nfu1 – NFU1 iron-sulfur cluster scaffold homolog, mitochondrial, Danio rerio

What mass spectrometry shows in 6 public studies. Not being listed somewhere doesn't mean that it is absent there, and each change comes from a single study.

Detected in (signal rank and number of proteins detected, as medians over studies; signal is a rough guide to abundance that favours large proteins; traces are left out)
- ventricle — rank 1300 of 5000 (1 study)
- atrium — rank 1900 of 5300 (1 study)
- eye — rank 1600 of 2700 (1 study)
- liver — rank 2300 of 5200 (1 study)
- PAC2 cells — rank 2700 of 6400 (1 study)
- larval trunk — rank 2900 of 5700 (1 study)
- embryo — rank 2500 of 3800 (1 study)